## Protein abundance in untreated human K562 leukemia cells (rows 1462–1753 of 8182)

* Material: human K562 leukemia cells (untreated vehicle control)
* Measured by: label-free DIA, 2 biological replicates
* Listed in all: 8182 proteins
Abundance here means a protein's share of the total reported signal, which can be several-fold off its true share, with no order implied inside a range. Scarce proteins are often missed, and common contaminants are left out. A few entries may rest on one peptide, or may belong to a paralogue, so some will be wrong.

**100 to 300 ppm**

| symbol | name |
| --- | --- |
| ABI1 | Abl interactor 1 |
| ACAT1 | Acetyl-CoA acetyltransferase, mitochondrial |
| ACOT7 | Cytosolic acyl coenzyme A thioester hydrolase |
| ACP1 | Low molecular weight phosphotyrosine protein phosphatase |
| ACSL3 | Fatty acid CoA ligase Acsl3 |
| ADD2 | Beta-adducin |
| AFDN | Afadin |
| AGK | Acylglycerol kinase, mitochondrial |
| AKR7A2 | Aflatoxin B1 aldehyde reductase member 2 |
| ANAPC7 | Anaphase-promoting complex subunit 7 |
| AP1B1 | AP-1 complex subunit beta-1 |
| AP3S1 | AP-3 complex subunit sigma-1 |
| ARAF | Serine/threonine-protein kinase A-Raf |
| ARAP1 | Arf-GAP with Rho-GAP domain, ANK repeat and PH domain-containing protein 1 |
| ARF1 | ADP-ribosylation factor 1 |
| ARFGAP3 | ADP-ribosylation factor GTPase-activating protein 3 |
| ARHGEF2 | Rho guanine nucleotide exchange factor 2 |
| ARHGEF7 | Rho guanine nucleotide exchange factor 7 |
| ASPM | Abnormal spindle-like microcephaly-associated protein |
| ATG2A | Autophagy-related protein 2 homolog A |
| ATG4B | Cysteine protease ATG4B |
| ATP5F1C | ATP synthase F(1) complex subunit gamma, mitochondrial |
| B3GNT2 | N-acetyllactosaminide beta-1,3-N-acetylglucosaminyltransferase 2 |
| BAG2 | BAG family molecular chaperone regulator 2 |
| BAIAP2 | BAR/IMD domain-containing adapter protein 2 |
| BCAS2 | Pre-mRNA-splicing factor SPF27 |
| BLTP3A | Bridge-like lipid transfer protein family member 3A |
| BRAF | Serine/threonine-protein kinase B-raf |
| BRCC3 | Lys-63-specific deubiquitinase BRCC36 |
| BTK | Tyrosine-protein kinase BTK |
| C9orf78 | Splicing factor C9orf78 |
| CARD8 | Caspase recruitment domain-containing protein 8 |
| CAST | Calpastatin |
| CBFA2T2 | Protein CBFA2T2 |
| CBX8 | Chromobox protein homolog 8 |
| CCDC124 | Coiled-coil domain-containing protein 124 |
| CCDC6 | Coiled-coil domain-containing protein 6 |
| CCT2 | T-complex protein 1 subunit beta |
| CD47 | Leukocyte surface antigen CD47 |
| CDC20 | Cell division cycle protein 20 homolog |
| CDC5L | Cell division cycle 5-like protein |
| CDC73 | Parafibromin |
| CEP350 | Centrosome-associated protein 350 |
| CEP43 | Centrosomal protein 43 |
| CHCHD4 | Mitochondrial intermembrane space import and assembly protein 40 |
| CIRBP | Cold-inducible RNA-binding protein |
| COL15A1 | Collagen alpha-1(XV) chain |
| COX5A | Cytochrome c oxidase subunit 5A, mitochondrial |
| CRYZL1 | Quinone oxidoreductase-like protein 1 |
| CSDE1 | Cold shock domain-containing protein E1 |
| CSTF1 | Cleavage stimulation factor subunit 1 |
| CSTF2 | Cleavage stimulation factor subunit 2 |
| CTSZ | Cathepsin Z |
| CUL1 | Cullin-1 |
| CUL2 | Cullin-2 |
| CUL5 | Cullin-5 |
| DAP3 | Small ribosomal subunit protein mS29 |
| DARS2 | Aspartate--tRNA ligase, mitochondrial |
| DDX41 | Probable ATP-dependent RNA helicase DDX41 |
| DDX47 | Probable ATP-dependent RNA helicase DDX47 |
| DHFR | Dihydrofolate reductase |
| DHPS | Deoxyhypusine synthase |
| DHX35 | Probable ATP-dependent RNA helicase DHX35 |
| DNM2 | Dynamin-2 |
| DPF2 | Zinc finger protein ubi-d4 |
| DYNC1I2 | Cytoplasmic dynein 1 intermediate chain 2 |
| ECI2 | Enoyl-CoA delta isomerase 2 |
| ECPAS | Proteasome adapter and scaffold protein ECM29 |
| EHD1 | EH domain-containing protein 1 |
| EIF2AK4 | eIF-2-alpha kinase GCN2 |
| ELL | RNA polymerase II elongation factor ELL |
| ELP3 | Elongator complex protein 3 |
| EPHX2 | Bifunctional epoxide hydrolase 2 |
| ERAP1 | Endoplasmic reticulum aminopeptidase 1 |
| ERGIC3 | Endoplasmic reticulum-Golgi intermediate compartment protein 3 |
| FAM98A | Protein FAM98A |
| FAM98B | Protein FAM98B |
| FASTKD2 | FAST kinase domain-containing protein 2, mitochondrial |
| FBXW9 | F-box/WD repeat-containing protein 9 |
| FHOD1 | FH1/FH2 domain-containing protein 1 |
| FKBP5 | Peptidyl-prolyl cis-trans isomerase FKBP5 |
| FRG1 | Protein FRG1 |
| GABARAPL2 | Gamma-aminobutyric acid receptor-associated protein-like 2 |
| GALNT10 | Polypeptide N-acetylgalactosaminyltransferase 10 |
| GALNT2 | Polypeptide N-acetylgalactosaminyltransferase 2 |
| GAR1 | H/ACA ribonucleoprotein complex subunit 1 |
| GATD3 | Glutamine amidotransferase-like class 1 domain-containing protein 3, mitochondrial |
| GCLM | Glutamate--cysteine ligase regulatory subunit |
| GET3 | ATPase GET3 |
| GFM1 | Elongation factor G, mitochondrial |
| GINS3 | DNA replication complex GINS protein PSF3 |
| GNB1L | Guanine nucleotide-binding protein subunit beta-like protein 1 |
| GNL2 | Nucleolar GTP-binding protein 2 |
| GPANK1 | G patch domain and ankyrin repeat-containing protein 1 |
| GSK3B | Glycogen synthase kinase-3 beta |
| GSN | Gelsolin |
| GSTM2 | Glutathione S-transferase Mu 2 |
| GTF3C5 | General transcription factor 3C polypeptide 5 |
| GTPBP4 | GTP-binding protein 4 |
| H2BC20P/H2BC19P | Putative histone H2B type 2-C |
| HEATR1 | HEAT repeat-containing protein 1 |
| HIRIP3 | HIRA-interacting protein 3 |
| HK2 | Hexokinase-2 |
| HMBS | Porphobilinogen deaminase |
| HNRNPH2 | Heterogeneous nuclear ribonucleoprotein H2 |
| HNRNPUL1 | Heterogeneous nuclear ribonucleoprotein U-like protein 1 |
| HOOK3 | Protein Hook homolog 3 |
| HSPBP1 | Hsp70-binding protein 1 |
| IDE | Insulin-degrading enzyme |
| IGBP1 | Immunoglobulin-binding protein 1 |
| IGF2BP2 | Insulin-like growth factor 2 mRNA-binding protein 2 |
| IK | Protein Red |
| INTS6L | Integrator complex subunit 6-like |
| IPO11 | Importin-11 |
| IPO4 | Importin-4 |
| IPO9 | Importin-9 |
| ITM2B | Integral membrane protein 2B |
| KDM1A | Lysine-specific histone demethylase 1A |
| KIF11 | Kinesin-like protein KIF11 |
| KIF15 | Kinesin-like protein KIF15 |
| KIFBP | KIF-binding protein |
| KLHDC10 | Kelch domain-containing protein 10 |
| KPNA7 | Importin subunit alpha-8 |
| LIG1 | DNA ligase 1 |
| LLGL1 | Lethal(2) giant larvae protein homolog 1 |
| LRPAP1 | Alpha-2-macroglobulin receptor-associated protein |
| LTA4H | Leukotriene A-4 hydrolase |
| LTV1 | Protein LTV1 homolog |
| MACROH2A1 | Core histone macro-H2A.1 |
| MAEA | E3 ubiquitin-protein transferase MAEA |
| MAK16 | Protein MAK16 homolog |
| MAN2B1 | Lysosomal alpha-mannosidase |
| MANF | Mesencephalic astrocyte-derived neurotrophic factor |
| MANSC1 | MANSC domain-containing protein 1 |
| MAPK3 | Mitogen-activated protein kinase 3 |
| MAT2B | Methionine adenosyltransferase 2 subunit beta |
| MATK | Megakaryocyte-associated tyrosine-protein kinase |
| MBD3 | Methyl-CpG-binding domain protein 3 |
| MCM3AP | Germinal-center associated nuclear protein |
| ME1 | NADP-dependent malic enzyme |
| MEAK7 | MTOR-associated protein MEAK7 |
| MED17 | Mediator of RNA polymerase II transcription subunit 17 |
| MED23 | Mediator of RNA polymerase II transcription subunit 23 |
| MED4 | Mediator of RNA polymerase II transcription subunit 4 |
| MKRN2 | E3 ubiquitin-protein ligase makorin-2 |
| MLEC | Malectin |
| MOB1B/MOB1A | MOB kinase activator 1B |
| MPDZ | Multiple PDZ domain protein |
| MPST | 3-mercaptopyruvate sulfurtransferase |
| MRPL1 | Large ribosomal subunit protein uL1m |
| MRPS18B | Small ribosomal subunit protein mS40 |
| MRPS26 | Small ribosomal subunit protein mS26 |
| MYO6 | Unconventional myosin-VI |
| NAPG | Gamma-soluble NSF attachment protein |
| NDC1 | Nucleoporin NDC1 |
| NDRG2 | Protein NDRG2 |
| NDRG3 | Protein NDRG3 |
| NDUFA10 | NADH dehydrogenase [ubiquinone] 1 alpha subcomplex subunit 10, mitochondrial |
| NDUFA8 | NADH dehydrogenase [ubiquinone] 1 alpha subcomplex subunit 8 |
| NDUFA9 | NADH dehydrogenase [ubiquinone] 1 alpha subcomplex subunit 9, mitochondrial |
| NDUFAB1 | Acyl carrier protein, mitochondrial |
| NDUFS1 | NADH-ubiquinone oxidoreductase 75 kDa subunit, mitochondrial |
| NDUFS8 | NADH dehydrogenase [ubiquinone] iron-sulfur protein 8, mitochondrial |
| NECAP1 | Adaptin ear-binding coat-associated protein 1 |
| NEK1 | Serine/threonine-protein kinase Nek1 |
| NEMF | Ribosome quality control complex subunit NEMF |
| NENF | Neudesin |
| NEU3 | Sialidase-3 |
| NGDN | Neuroguidin |
| NIF3L1 | NIF3-like protein 1 |
| NNT | NAD(P) transhydrogenase, mitochondrial |
| NSFL1C | NSFL1 cofactor p47 |
| NSRP1 | Nuclear speckle splicing regulatory protein 1 |
| NUP35 | Nucleoporin NUP35 |
| NUP62 | Nuclear pore glycoprotein p62 |
| ORC3 | Origin recognition complex subunit 3 |
| OTUD6B | Deubiquitinase OTUD6B |
| OXSR1 | Serine/threonine-protein kinase OSR1 |
| P3H1 | Prolyl 3-hydroxylase 1 |
| PAFAH1B1 | Platelet-activating factor acetylhydrolase IB subunit beta |
| PANK4 | 4'-phosphopantetheine phosphatase |
| PCBP3 | Poly(rC)-binding protein 3 |
| PDE12 | 2',5'-phosphodiesterase 12 |
| PDLIM7 | PDZ and LIM domain protein 7 |
| PDPR | Pyruvate dehydrogenase phosphatase regulatory subunit, mitochondrial |
| PELP1 | Proline-, glutamic acid- and leucine-rich protein 1 |
| PEX1 | Peroxisomal ATPase PEX1 |
| PHPT1 | 14 kDa phosphohistidine phosphatase |
| PIK3CB | Phosphatidylinositol 4,5-bisphosphate 3-kinase catalytic subunit beta isoform |
| PISD | Phosphatidylserine decarboxylase proenzyme, mitochondrial |
| PITPNB | Phosphatidylinositol transfer protein beta isoform |
| PKP3 | Plakophilin-3 |
| PLCL1 | Inactive phospholipase C-like protein 1 |
| PLXNA1 | Plexin-A1 |
| PNN | Pinin |
| POFUT1 | GDP-fucose protein O-fucosyltransferase 1 |
| POLDIP2 | Polymerase delta-interacting protein 2 |
| POLR1E | DNA-directed RNA polymerase I subunit RPA49 |
| POLR1F | DNA-directed RNA polymerase I subunit RPA43 |
| PPIL4 | Peptidyl-prolyl cis-trans isomerase-like 4 |
| PPP2R5D | Serine/threonine-protein phosphatase 2A 56 kDa regulatory subunit delta isoform |
| PRCP | Lysosomal Pro-X carboxypeptidase |
| PREP | Prolyl endopeptidase |
| PRPF6 | Pre-mRNA-processing factor 6 |
| PRSS21 | Testisin |
| PSMA5 | Proteasome subunit alpha type-5 |
| PSME4 | Proteasome activator complex subunit 4 |
| PTPRC | Receptor-type tyrosine-protein phosphatase C |
| PWP2 | Periodic tryptophan protein 2 homolog |
| RAB31 | Ras-related protein Rab-31 |
| RAD18 | E3 ubiquitin-protein ligase RAD18 |
| RANBP10 | Ran-binding protein 10 |
| RAPGEF1 | Rap guanine nucleotide exchange factor 1 |
| RBM12 | RNA-binding protein 12 |
| RELCH | RAB11-binding protein RELCH |
| RFC4 | Replication factor C subunit 4 |
| RHOT1 | Mitochondrial Rho GTPase 1 |
| RNF14 | E3 ubiquitin-protein ligase RNF14 |
| RNF149 | E3 ubiquitin-protein ligase RNF149 |
| RNF2 | E3 ubiquitin-protein ligase RING2 |
| RNF20 | E3 ubiquitin-protein ligase BRE1A |
| RPS11 | Small ribosomal subunit protein uS17 |
| RPS16 | Small ribosomal subunit protein uS9 |
| RPS28 | Small ribosomal subunit protein eS28 |
| RPS3 | Small ribosomal subunit protein uS3 |
| RPS6KA1 | Ribosomal protein S6 kinase alpha-1 |
| RRP12 | RRP12-like protein |
| RRP15 | RRP15-like protein |
| RWDD1 | RWD domain-containing protein 1 |
| SAP30 | Histone deacetylase complex subunit SAP30 |
| SBDS | Ribosome maturation protein SBDS |
| SCO2 | Protein SCO2 homolog, mitochondrial |
| SCRIB | Protein scribble homolog |
| SEC61B | Protein transport protein Sec61 subunit beta |
| SEH1L | Nucleoporin SEH1 |
| SEPTIN11 | Septin-11 |
| SEPTIN9 | Septin-9 |
| SH3BGRL | Adapter SH3BGRL |
| SHTN1 | Shootin-1 |
| SLMAP | Sarcolemmal membrane-associated protein |
| SMARCC1 | SWI/SNF complex subunit SMARCC1 |
| SMC2 | Structural maintenance of chromosomes protein 2 |
| SMC4 | Structural maintenance of chromosomes protein 4 |
| SMN1 | Survival motor neuron protein |
| SNAP23 | Synaptosomal-associated protein 23 |
| SORT1 | Sortilin |
| SPAG1 | Sperm-associated antigen 1 |
| SPAG9 | C-Jun-amino-terminal kinase-interacting protein 4 |
| SREK1 | Splicing regulatory glutamine/lysine-rich protein 1 |
| STAG1 | Cohesin subunit SA-1 |
| STX3 | Syntaxin-3 |
| STXBP2 | Syntaxin-binding protein 2 |
| STXBP5 | Syntaxin-binding protein 5 |
| TANK | TRAF family member-associated NF-kappa-B activator |
| TASOR2 | Protein TASOR 2 |
| TBCA | Tubulin-specific chaperone A |
| TCAF2 | TRPM8 channel-associated factor 2 |
| TGFB1 | Transforming growth factor beta-1 proprotein |
| THBS1 | Thrombospondin-1 |
| THOC3 | THO complex subunit 3 |
| THOC5 | THO complex subunit 5 |
| THYN1 | Thymocyte nuclear protein 1 |
| TMED4 | Transmembrane emp24 domain-containing protein 4 |
| TNKS1BP1 | 182 kDa tankyrase-1-binding protein |
| TOM1L1 | TOM1-like protein 1 |
| TOMM34 | Mitochondrial import receptor subunit TOM34 |
| TPP2 | Tripeptidyl-peptidase 2 |
| TRIP10 | Cdc42-interacting protein 4 |
| TRMT10C | tRNA methyltransferase 10 homolog C |
| TRMT1L | tRNA (guanine(27)-N(2))-dimethyltransferase |
| TRMT5 | tRNA (guanine(37)-N(1))-methyltransferase |
| TUT7 | Terminal uridylyltransferase 7 |
| TXNDC17 | Thioredoxin domain-containing protein 17 |
| TXNL1 | Thioredoxin-like protein 1 |
| UAP1 | UDP-N-acetylhexosamine pyrophosphorylase |
| UBAP2L | Ubiquitin-associated protein 2-like |
| UBLCP1 | Ubiquitin-like domain-containing CTD phosphatase 1 |
| UNC13B | Protein unc-13 homolog B |
| UPF3B | Regulator of nonsense transcripts 3B |
| UTP15 | U3 small nucleolar RNA-associated protein 15 homolog |
| VIRMA | Protein virilizer homolog |
| VPS16 | Vacuolar protein sorting-associated protein 16 homolog |
| WDFY2 | WD repeat and FYVE domain-containing protein 2 |
| WDR26 | WD repeat-containing protein 26 |
| WDR3 | WD repeat-containing protein 3 |
| WDR36 | WD repeat-containing protein 36 |
| WNK1 | Serine/threonine-protein kinase WNK1 |
| WWOX | WW domain-containing oxidoreductase |
| YBX3 | Y-box-binding protein 3 |
| ZC3HAV1 | Zinc finger CCCH-type antiviral protein 1 |
| ZFPM1 | Zinc finger protein ZFPM1 |
| ZNF622 | Cytoplasmic 60S subunit biogenesis factor ZNF622 |